## ribE – Riboflavin synthase, Bacillus subtilis

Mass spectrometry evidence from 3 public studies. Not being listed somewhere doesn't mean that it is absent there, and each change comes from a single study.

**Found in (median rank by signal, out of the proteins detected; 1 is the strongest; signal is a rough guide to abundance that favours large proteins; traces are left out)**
pellicle biofilm; no. 760 of 2500 (1 study)
cultured cells; no. 950 of 2000 (2 studies, 950 to 960)

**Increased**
30 min at 54 °C vs before heat shock, ymcA deletion — Bacillus subtilis cultures grown in LB medium at 37 °C — 2.7-fold (n=3)
60 min at 54 °C vs before heat shock, ymcA deletion — Bacillus subtilis cultures grown in LB medium at 37 °C — 2.7-fold (n=3)
20 h vs 8 h of biofilm growth — pellicle biofilm of Bacillus subtilis NCIB 3610 — 2.5-fold (n=3)
32 h vs 8 h of biofilm growth — pellicle biofilm of Bacillus subtilis NCIB 3610 — 1.8-fold (n=3)